== DnaJ protein, putative (PF3D7_1330300), Plasmodium falciparum [C0H5E9] ==

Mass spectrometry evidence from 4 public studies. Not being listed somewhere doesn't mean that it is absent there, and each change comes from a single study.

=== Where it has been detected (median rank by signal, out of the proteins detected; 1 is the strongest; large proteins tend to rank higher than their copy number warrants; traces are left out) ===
* asexual blood stage (Plasmodium falciparum with Homo sapiens); no. 1800 of 5900 (1 study)
* cultured cells; no. 1700 of 3800 (2 studies, 1400 to 2100)
* cultured cells (Plasmodium falciparum with Homo sapiens); no. 1600 of 2500 (1 study)
* gametocytes; no. 2500 of 4300 (1 study)